Title: LAP1 (Leucine aminopeptidase 1), Arabidopsis thaliana [P30184]

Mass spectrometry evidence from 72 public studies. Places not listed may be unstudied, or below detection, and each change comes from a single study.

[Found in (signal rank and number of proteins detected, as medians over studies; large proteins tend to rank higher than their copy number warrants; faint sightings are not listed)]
- leaf epidermis (Arabidopsis thaliana with Fusarium graminearum)	#83 of 3600 (1 study)
- leaf epidermis	#100 of 3700 (1 study)
- cell suspension culture	#270 of 4800 (1 study)
- cultured cells	#230 of 3500 (3 studies, 160 to 400)
- root	#290 of 4800 (7 studies, 61 to 740)
- leaf	#240 of 2300 (16 studies, middle half 150 to 370)
- rosette	#290 of 2500 (5 studies, 170 to 650)
- seedling	#360 of 3800 (19 studies, middle half 270 to 440)
- mature pollen	#370 of 3700 (1 study)
- seedling (Arabidopsis thaliana with Actinacidiphila cocklensis)	#300 of 2400 (1 study)
- whole plant	#440 of 4600 (5 studies, 100 to 2400)
- seed	#250 of 1400 (3 studies, 160 to 410)
- seedling (Arabidopsis thaliana with Actinacidiphila bryophytorum)	#320 of 2400 (1 study)
- shoot	#470 of 4100 (6 studies, 180 to 1100)
- dry seed	#470 of 2800 (1 study)
- embryo	#480 of 1900 (1 study)
- leaf trichomes	#590 of 940 (1 study)

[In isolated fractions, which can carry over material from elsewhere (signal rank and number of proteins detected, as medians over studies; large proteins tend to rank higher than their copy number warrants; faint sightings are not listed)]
- hypocotyl, cytosol	#72 of 2900 (1 study)
- cotyledon, soluble fraction	#120 of 1800 (1 study)
- leaf, membranes	#140 of 2600 (1 study)
- leaf, apoplastic fluid	#120 of 1300 (1 study)
- leaf apoplast, apoplastic fluid	#150 of 1800 (1 study)
- leaf apoplast, apoplastic fluid (Arabidopsis thaliana with Albugo laibachii)	#160 of 2000 (1 study)
- leaf apoplast, apoplastic fluid (Arabidopsis thaliana with Albugo candida)	#180 of 2000 (1 study)
- cell suspension culture, soluble fraction	#440 of 6000 (1 study)
- leaf, soluble fraction	#300 of 2000 (2 studies, 200 to 390)
- leaf, cell wall	#330 of 2300 (1 study)
- seed, polysomes	#550 of 5300 (1 study)
- seed, monosomes	#710 of 6300 (1 study)
- cultured cells, clathrin-coated vesicles	#570 of 3400 (1 study)
- inflorescence, nuclei-enriched extract	#710 of 3200 (1 study)

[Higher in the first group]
- Cvi-0 vs Col-0, imbibed seeds, monosomal fraction [seeds of Arabidopsis thaliana accession Cvi-0 vs seeds of Arabidopsis thaliana accession Col-0]: 3.5x (n=3)
- Cvi-0 vs Col-0, imbibed seeds, polysomal fraction [seeds of Arabidopsis thaliana accession Cvi-0 vs seeds of Arabidopsis thaliana accession Col-0]: 2.1x (n=3)
- var1-1 mutant vs wild type, under cold stress at 12 °C [whole Arabidopsis thaliana plants]: 1.6x (n=3)

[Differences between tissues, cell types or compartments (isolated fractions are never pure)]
- purified trichomes vs trichome-depleted leaf [Arabidopsis thaliana]: 2.6x lower (n=4)